== Protein OBERON 3 (OBE3), Arabidopsis thaliana ==

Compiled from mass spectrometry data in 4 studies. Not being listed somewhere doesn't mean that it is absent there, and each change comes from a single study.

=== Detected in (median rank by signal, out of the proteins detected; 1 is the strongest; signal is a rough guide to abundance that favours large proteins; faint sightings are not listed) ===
- embryo | no. 830 of 1900 (1 study)

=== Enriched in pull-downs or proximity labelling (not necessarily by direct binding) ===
- ACINUSΔRSB-TurboID vs TurboID-YFP control, in streptavidin pull-downs from 10-day-old Arabidopsis thaliana seedlings: quantified only in ACINUS ΔRSB-TurboID (n=3)
- ACINUS ΔRSB-TurboID pull-down vs YFP-TurboID control, in streptavidin pull-downs from biotin-treated Arabidopsis thaliana seedlings expressing TurboID fusions: 4.2-fold (n=3)
- CHR4 pull-down vs YFP alone, in GFP-trap pull-downs from nuclei of Arabidopsis thaliana shoot tissue: quantified only in CHR4 bait (n=3)
- AP1 pull-down vs YFP alone, in GFP-trap pull-downs from nuclei of Arabidopsis thaliana shoot tissue: quantified only in AP1 bait (n=3)